RPL36A – Large ribosomal subunit protein eL42 in Bos taurus

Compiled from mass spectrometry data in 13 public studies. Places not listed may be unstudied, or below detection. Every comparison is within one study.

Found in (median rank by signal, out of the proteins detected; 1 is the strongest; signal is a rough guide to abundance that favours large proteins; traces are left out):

* granulosa cells | #170 of 4100 (1 study)
* submandibular gland | #460 of 3100 (1 study)
* cumulus cells | #720 of 2100 (1 study)
* endometrial epithelial cells | #760 of 1700 (1 study)
* rumen epithelium | #1400 of 3000 (1 study)
* blastocyst | #1300 of 2300 (1 study)
* anterior pituitary | #1800 of 3800 (1 study)
* kidney | #2500 of 5200 (1 study)

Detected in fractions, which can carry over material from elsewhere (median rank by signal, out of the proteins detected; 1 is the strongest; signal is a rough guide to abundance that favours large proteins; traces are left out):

* uterine fluid, extracellular vesicles | #280 of 1600 (2 studies, 220 to 350)
* heart, mitochondria | #450 of 3500 (1 study)
* ovarian medulla, decellularized extracellular matrix | #590 of 2200 (1 study)

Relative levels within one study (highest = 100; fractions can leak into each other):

* ovarian cortex decellularized extracellular matrix 100, ovarian medulla decellularized extracellular matrix 69, oviduct decellularized extracellular matrix 22, endometrium decellularized extracellular matrix 15

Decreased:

* conventional differentiation medium vs undifferentiated myoblasts in myoblast medium [primary bovine myoblast lines derived from skeletal muscle and expanded in culture]: 2.1× (n=2)